# Ribosome modulation factor (rmf), Escherichia coli

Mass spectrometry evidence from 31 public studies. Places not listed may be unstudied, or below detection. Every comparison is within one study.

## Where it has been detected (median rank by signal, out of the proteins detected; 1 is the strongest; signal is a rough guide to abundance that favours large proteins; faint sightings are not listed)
  biofilm | #420 of 2100 (2 studies, 320 to 530)
  cultured cells | #620 of 1900 (23 studies, middle half 310 to 840)

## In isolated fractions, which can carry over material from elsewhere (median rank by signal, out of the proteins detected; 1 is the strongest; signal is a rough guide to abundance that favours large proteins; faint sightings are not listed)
  cultured cells, OOPS interphase | #20 of 470 (1 study)
  cultured cells, 50S ribosomal subunits | #57 of 560 (1 study)
  cultured cells, insoluble fraction | #430 of 2100 (1 study)
  cultured cells, soluble high molecular weight fraction | #410 of 1800 (1 study)

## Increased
  pta mutant vs wild type [Escherichia coli cells]: 2.8× (n=3)
  human serum vs RPMI medium, 2 h [Escherichia coli clinical strain B36 cells]: 6× (n=6)
  fur deletion vs wild type, aerobic growth [Escherichia coli K-12 MG1655 cells grown in MOPS glucose minimal medium]: 2.1× (n=3)
  exponential phase vs lag phase [Escherichia coli K-12 DH5α cells grown in M9LB medium]: 2.2× (n=3)
  early stationary phase vs exponential phase [Escherichia coli K-12 DH5α cells grown in M9LB medium]: 5.5× (n=3)
  exponential phase vs lag phase [OOPS interphase (protein-RNA adducts) from UV-cross-linked Escherichia coli K-12 DH5α cells grown in M9LB medium]: 3.8× (n=3)
  early stationary phase vs exponential phase [OOPS interphase (protein-RNA adducts) from UV-cross-linked Escherichia coli K-12 DH5α cells grown in M9LB medium]: 3.7× (n=3)
  tolC ybjP double deletion vs wild type, stationary phase [Escherichia coli BW25113 cells grown in Mueller Hinton broth, stationary phase]: 6.5× (n=3)

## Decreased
  TMN vs water control [biofilms of Escherichia coli strain Ec775]: 1.7× (n=4)
  45 min outgrowth vs stationary phase (0 min) [Escherichia coli K-12 cells growing in LB]: 250× (n=2)
  90 min outgrowth vs stationary phase (0 min) [Escherichia coli K-12 cells growing in LB]: 48× (n=2)
  hfq deletion vs wild type [Escherichia coli K-12 MG1655 cells grown in Gutnick minimal medium and nitrogen-starved for 24 h]: 1.5× (n=3)
  nitroxoline-resistant mutant M7 vs wild type [Escherichia coli ATCC 25922 grown to early stationary phase in Mueller-Hinton broth]: 1.8× (n=4)
  nitroxoline-resistant mutant M10 vs wild type [Escherichia coli ATCC 25922 grown to early stationary phase in Mueller-Hinton broth]: 5.3× (n=4)
  0.95 mM glyphosate from start (chronic) vs vehicle control [Escherichia coli K-12 MG1655 cultures in minimal medium]: 2.1× (n=3)
  K4M-derived strains (cnFDH) vs K4e parent (psFDH), during mevalonate production [formatotrophic engineered Escherichia coli strains carrying a mevalonate pathway plasmid, grown on formate and glucose]: 10× (n=4)
  corramycin (0.125x MIC) vs DMSO [Escherichia coli ATCC 25922 cells grown in LB to early stationary phase]: 33× (n=4)
  K4M* strain vs K4e parental strain, during mevalonate production [engineered formatotrophic Escherichia coli K4 strains carrying the mevalonate pathway plasmid]: 9.5× (n=4)
  evolved K4Me1 vs K4e parental strain, during mevalonate production [engineered formatotrophic Escherichia coli K4 strains carrying the mevalonate pathway plasmid]: 6.4× (n=4)
  evolved K4Me2 vs K4e parental strain, during mevalonate production [engineered formatotrophic Escherichia coli K4 strains carrying the mevalonate pathway plasmid]: 20× (n=4)
  K4M* strain vs K4e parental strain [engineered formatotrophic Escherichia coli K4 strains]: 6.2× (n=3); this study has 2 more such comparisons

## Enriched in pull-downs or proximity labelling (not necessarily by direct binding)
  Resc4 pull-down vs column without bait [soluble lysate of Escherichia coli on Ni-NTA columns]: quantified only in Resc4 bait (n=2)